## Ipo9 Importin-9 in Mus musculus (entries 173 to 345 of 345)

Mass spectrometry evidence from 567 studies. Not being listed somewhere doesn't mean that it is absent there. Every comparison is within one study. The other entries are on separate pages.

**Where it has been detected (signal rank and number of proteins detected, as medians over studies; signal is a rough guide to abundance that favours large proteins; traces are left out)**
- sciatic nerve | #2300 of 6700 (4 studies, 1200 to 2700)
- lung fibroblasts | #2400 of 7100 (1 study)
- preCFU-E bone marrow progenitors | #1900 of 4400 (1 study)
- thoracic aorta | #2500 of 7900 (1 study)
- skin | #2100 of 5500 (2 studies, 1500 to 2800)
- glomeruli | #2900 of 9700 (1 study)
- bone marrow inflammatory monocytes | #2400 of 6700 (1 study)
- bone marrow neutrophils | #1800 of 3800 (2 studies, 1600 to 2000)
- colon epithelial cells | #2400 of 6800 (3 studies, 1200 to 4100)
- naive CD4+ T cells | #1800 of 3800 (3 studies, 1800 to 2100)
- heart left ventricle | #1900 of 4000 (2 studies, 1800 to 1900)
- colon (Mus musculus with Citrobacter rodentium) | #2000 of 4700 (1 study)
- small cell lung cancer cells | #2200 of 5700 (1 study)
- pancreas | #2500 of 7000 (3 studies, 700 to 2800)
- neuroblastoma tumor | #2700 of 8200 (2 studies, 1400 to 4100)
- mixed forebrain culture | #1700 of 3300 (1 study)
- kidney medullary cells | #2000 of 4200 (1 study)
- MIN6 cells | #2300 of 5600 (2 studies, 1100 to 3400)
- cerebellum | #2300 of 5700 (8 studies, middle half 1400 to 2800)
- kidney glomerulus | #2800 of 8800 (1 study)
- naive CD8+ T cells | #2100 of 4700 (2 studies, 1900 to 2200)
- bone marrow-derived dendritic cells | #1700 of 3200 (1 study)
- hippocampal CA pyramidal cell layer | #1900 of 3800 (1 study)
- mini-oocytes | #2400 of 6000 (1 study)
- calvaria | #2100 of 4600 (1 study)
- blastocyst | #2000 of 4300 (4 studies, 1100 to 2900)
- femur | #2500 of 6200 (1 study)
- forebrain excitatory neurons | #2200 of 4700 (1 study)
- striatum | #2400 of 5700 (7 studies, 1700 to 2700)
- hematopoietic progenitor cells | #2600 of 6600 (1 study)
- blood plasma | #1600 of 2400 (1 study)
- Hoxb8-FL cells | #1600 of 2600 (1 study)
- pelvis | #2500 of 6100 (1 study)
- spleen T cells | #1900 of 3300 (1 study)
- KPK cells | #2000 of 3700 (1 study)
- intestinal organoids | #2200 of 4600 (3 studies, 1800 to 2500)
- olfactory bulb | #2300 of 4800 (2 studies, 1800 to 2800)
- subcutaneous white adipose tissue | #2600 of 6100 (3 studies, 2500 to 3600)
- neural retina | #2600 of 6200 (2 studies, 1900 to 3400)
- hypothalamus | #2600 of 6200 (6 studies, 1900 to 4100)
- dentate gyrus granule cell layer | #2100 of 3700 (1 study)
- macrophages | #2500 of 5500 (2 studies, 1800 to 3200)
- liver | #2600 of 5700 (47 studies, middle half 2200 to 3400)
- skeletal muscle | #2800 of 6500 (3 studies, 2100 to 2800)
- marginal zone B cells | #2400 of 4900 (1 study)
- splenic marginal zone B cells | #2400 of 4900 (1 study)
- frontal cortex | #2500 of 5400 (2 studies, 2300 to 2700)
- mesangial cells | #2000 of 3500 (1 study)
- lung neutrophils | #2200 of 4000 (2 studies, 1900 to 2500)
- epididymal white adipose tissue | #2600 of 5500 (4 studies, 1900 to 3600)
- brain endothelial cells | #2600 of 5500 (3 studies, 2400 to 2700)
- Hoxb8-derived neutrophils | #2200 of 3900 (1 study)
- ventral tegmental area | #2000 of 3200 (1 study)
- glomerular endothelial cells | #2200 of 4000 (1 study)
- gonadal white adipocytes | #3100 of 7600 (1 study)
- aorta | #2400 of 4400 (3 studies, 2200 to 3000)
- kidney | #2700 of 5900 (14 studies, middle half 2200 to 3400)
- retina | #2800 of 6100 (5 studies, 1600 to 5000)
- Y1 cells | #2100 of 3400 (1 study)
- heart | #2400 of 4400 (11 studies, middle half 1900 to 3100)
- splenic red pulp macrophages | #2900 of 6400 (1 study)
- adipose tissue | #3000 of 6500 (1 study)
- dorsal root ganglion | #3300 of 7900 (3 studies, 2100 to 3600)
- pancreatic islets | #3200 of 7200 (4 studies, 800 to 4900)
- spinal cord | #2200 of 3400 (4 studies, 1700 to 3200)
- jejunum | #3400 of 7600 (2 studies, 3300 to 3400)
- mast cells | #3100 of 6600 (1 study)
- soleus muscle | #2700 of 4800 (1 study)
- paw skin | #3300 of 6900 (2 studies, 3100 to 3400)
- dentate gyrus | #2700 of 4700 (1 study)
- peritoneal macrophages | #3300 of 6800 (1 study)
- alveolar type 2 cells | #2500 of 3700 (1 study)
- glomerulus | #2600 of 4200 (3 studies, 1700 to 3000)
- γδT17 cells | #3200 of 6100 (1 study)
- KP-1 cells | #2500 of 3600 (1 study)
- submandibular gland | #2500 of 3600 (1 study)
- colon | #3000 of 4800 (7 studies, 1700 to 3700)
- lineage-negative bone marrow cells | #2700 of 4000 (1 study)
- kidney tubules | #3500 of 6600 (1 study)
- cultured hippocampal neurons | #2900 of 4400 (1 study)
- gonadal adipose tissue | #3600 of 6400 (1 study)
- intestinal epithelial cells | #3800 of 7300 (1 study)
- stomach | #4000 of 7700 (3 studies, 3000 to 4100)
- right atrium | #3400 of 5500 (2 studies, 3300 to 3400)
- left atrium | #3300 of 5300 (2 studies, 3300 to 3400)
- small intestine | #3600 of 6000 (2 studies, 3300 to 3900)
- right ventricle | #3300 of 4900 (3 studies, 3000 to 3500)
- left ventricle | #3300 of 4800 (2 studies, 3100 to 3400)
- intestine | #4200 of 7800 (2 studies, 3700 to 4800)
- large intestine | #4100 of 7300 (1 study)

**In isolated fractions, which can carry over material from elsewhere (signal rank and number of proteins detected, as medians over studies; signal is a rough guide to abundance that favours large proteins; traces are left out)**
- gonadal white adipocytes, culture medium | #17 of 6900 (1 study)
- embryonic fibroblasts, cytoplasm | #320 of 2000 (1 study)
- E0771 LM2 cells, plasma membrane | #430 of 3300 (1 study)
- frontal cortex, synaptosomes | #420 of 3000 (1 study)
- embryonic stem cells, nucleus | #500 of 4200 (1 study)
- pancreas, soluble fraction | #540 of 4000 (1 study)
- pancreatic cancer cells, culture medium | #450 of 2800 (1 study)
- cortical cultures, culture medium (Mus musculus with Human alphaherpesvirus 1) | #470 of 2600 (1 study)
- C2C12 cells, cytoplasm | #800 of 6900 (1 study)
- small intestinal epithelial cells, cytosol | #680 of 4900 (1 study)
- MC38 cells, culture medium | #410 of 1800 (1 study)
- primary myoblasts, cytoplasm | #670 of 3800 (1 study)
- SCLC cells, extracellular vesicles | #550 of 2300 (1 study)
- dermal microvascular endothelial cells, extracellular vesicles | #670 of 3300 (1 study)
- cortical cultures, culture medium | #590 of 2500 (1 study)
- cortical neuron neurites, neurites | #820 of 4500 (1 study)
- cerebral cortex, synaptoneurosomes | #1200 of 8600 (1 study)
- hepatic stellate cells, cytosol | #710 of 3100 (1 study)
- embryonic stem cells, cytosol | #800 of 3300 (1 study)
- 9091 pancreatic cancer cells, culture medium | #730 of 2700 (1 study)
- cerebral cortex, cytosol | #1300 of 8200 (1 study)
- hippocampus, cytosol | #1300 of 7800 (1 study)
- stem cells, chromatin | #1000 of 4600 (1 study)
- mesothelial cells, cytosol | #1000 of 4200 (1 study)
- embryonic stem cells, chromatin | #1200 of 5700 (2 studies, 870 to 1500)
- bone marrow, cytoplasm | #1300 of 7300 (1 study)
- early differentiated embryonic stem cells, chromatin | #1000 of 4200 (1 study)
- cancer-associated fibroblasts, culture medium | #940 of 3400 (1 study)
- astrocytes, culture medium | #940 of 3400 (1 study)
- epiblast stem cells, chromatin | #1000 of 4000 (1 study)
- brain, extracellular vesicles | #1100 of 3700 (1 study)
- cortical neuron soma, soma | #1400 of 5800 (1 study)
- spinal cord, insoluble fraction | #1100 of 3800 (1 study)
- cerebral cortex, synaptosomes | #2400 of 8100 (1 study)

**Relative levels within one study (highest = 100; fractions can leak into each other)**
- thymus 100, spleen 44
- MII oocytes 100, 4-cell embryo 96, late 2-cell embryo 93, late 1-cell embryo 93, down to blastocyst 50
- BV-2 cells 100, cultured microglia 50, microglia 41
- spleen 100, small intestine 100, brain 96, bone marrow 94, down to liver 34
- sciatic nerve 100, dorsal spinal cord 81, dorsal root ganglion 54, paw skin 45
- fractions of neural stem cells: cytosol 100, whole 69, nucleus 14
- fractions of 4T1 cells: large extracellular vesicles 100, blebbisomes 81, 2800 g pellet 64, small extracellular vesicles 49, down to motile vesicles 23

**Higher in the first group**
- anti-IgM (40 h) vs naive [B cells purified from lymph nodes of adult C57BL/6 mice]: 1.7-fold (n=3)
- anti-IgM + anti-CD40 (40 h) vs naive [B cells purified from lymph nodes of adult C57BL/6 mice]: 1.6-fold (n=3)
- anti-IgM + anti-CD40 + IL-4 (40 h) vs naive [B cells purified from lymph nodes of adult C57BL/6 mice]: 1.6-fold (n=3)
- heterozygous Chchd10 mutant knock-in vs wild type [heart tissue of mice]: 1.3-fold (n=4)
- unilateral ureteral obstruction vs sham operation [kidney of adult mice]: 5.3-fold (n=5)
- Apc/Smad4 intestinal cancer cachexia vs wild-type littermates, females [liver of C57BL/6N-background mice]: 1.3-fold (n=2)
- bleomycin vs saline, in Vcan heterozygous mice [lung tissue of mice]: 1.9-fold (n=3)
- postnatal day 5 vs day 2 [oocytes isolated from mouse ovaries]: 1.5-fold (n=6)
- postnatal day 15 vs day 10 [oocytes isolated from mouse ovaries]: 2.9-fold (n=6)
- Pkp2 conditional knockout vs control [right ventricle of mice]: 1.3-fold (n=5)
- chronic hypoxia added to high-fat diet and L-NAME vs high-fat diet and L-NAME alone [right ventricle of adult mice]: 1.5-fold (n=5)

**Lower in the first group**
- trametinib plus nintedanib (3 days) vs untreated [secreted proteins in concentrated culture supernatant of mouse 9091 pancreatic cancer cells]: 1.6-fold (n=3)
- trametinib plus nintedanib (7 days) vs untreated [secreted proteins in concentrated culture supernatant of mouse 9091 pancreatic cancer cells]: 2.2-fold (n=3)
- blastocyst vs full-grown oocyte [blastocysts from C57BL/6J female x PWK/PhJ male mice, cultured in vitro from 8-cell embryos vs full-grown oocytes of C57BL/6J female mice]: 4.8-fold (n=2)
- 12 weeks high-fat diet vs chow diet, in wild type [brown adipose tissue of mice]: 1.7-fold (n=4)
- Acly shRNA knockdown vs control [mouse C3H10T1/2 cells]: 1.6-fold (n=3)
- DSS colitis day 10 vs healthy [decellularized extracellular matrix of colon from mice]: 5.5-fold (n=5)
- CYLD-deficient vs wild-type, day 3 of reprogramming [mouse embryonic fibroblasts and early iPSC colonies during reprogramming with Yamanaka factors]: 1.6-fold (n=3)
- CYLD-deficient vs wild-type, day 4 of reprogramming [mouse embryonic fibroblasts and early iPSC colonies during reprogramming with Yamanaka factors]: 1.7-fold (n=3)
- 4 weeks vs 1 week of age [kidney of C57BL/6J mice]: 1.9-fold (n=10)
- day 21 vs day 7 of osteogenic differentiation [matrix vesicles isolated from extracellular matrix of MC3T3-E1 mouse osteoblast cultures]: 1.6-fold (n=3)
- 4F mini-oocytes (day 21) vs in vivo fully grown oocytes [oocyte-like cells (mini-oocytes) induced in culture from mouse embryonic stem cells vs fully grown oocytes collected from ovaries of mice]: 3.7-fold (n=3)
- 8F mini-oocytes (day 21) vs in vivo fully grown oocytes [oocyte-like cells (mini-oocytes) induced in culture from mouse embryonic stem cells vs fully grown oocytes collected from ovaries of mice]: 3.8-fold (n=3)
- valinomycin with oleic acid vs valinomycin alone [mouse NIH-3T3 fibroblasts]: quantified only in Valinomycin (n=3)
- smooth muscle-specific LRP1 knockout vs wild type [superior mesenteric artery of 14-week-old mice]: 3.1-fold (n=4)

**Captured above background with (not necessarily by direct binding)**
- GFP-Eps8 pull-down vs GFP alone, both treated with 50 µM CK-666 for 1 h [anti-GFP pull-downs from mouse CAD cells]: quantified only in Eps8 CK-666 (n=5)
- CD5-OST pull-down vs wild-type control pull-down, not stimulated [Strep-Tactin pull-downs from short-term expanded primary CD4+ T cells of mice]: 6.1-fold (n=3)
- CD5-OST pull-down vs wild-type control pull-down, anti-CD3 and anti-CD4 stimulation for 120 s [Strep-Tactin pull-downs from short-term expanded primary CD4+ T cells of mice]: quantified only in CD5 120 s (n=3)
- ATG7(2) pull-down vs empty vector pull-down [anti-FLAG pull-downs from Atg7 knockout mouse embryonic fibroblasts]: 3.8-fold (n=3)
- Homer1 intrabody-TurboID vs control TurboID [biotinylated proteins captured from hippocampal CA1 pyramidal neurons of mice]: 4.3-fold (n=4)

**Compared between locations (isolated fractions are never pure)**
- MoVes vs small EVs [extracellular vesicles from mouse 4T1 breast cancer cells]: 1.9-fold lower (n=3)
- MoVes vs large EVs [extracellular vesicles from mouse 4T1 breast cancer cells]: 5-fold lower (n=3)
- isolated brain endothelial cells vs full brain tissue [Mus musculus]: 1.8-fold lower (n=4)
- dorsal spinal cord vs dorsal root ganglia [Mus musculus]: 1.5-fold higher (n=6)
- kidney vs brain [Mus musculus]: 1.6-fold lower (n=2)
- kidney vs brain [Mus musculus]: 1.4-fold lower (n=2)
- liver vs brain [Mus musculus]: 1.3-fold lower (n=2)
- liver vs brain [Mus musculus]: 1.5-fold lower (n=2)
- nucleus vs whole cell input [mouse neural stem cells]: 4.8-fold lower (n=4)
- nucleus vs cytosol [mouse neural stem cells]: 7.4-fold lower (n=4)
- pDC vs cDC1 [Mus musculus]: 2.4-fold higher (n=4)
- thymus vs spleen [Mus musculus]: 1.8-fold higher (n=3)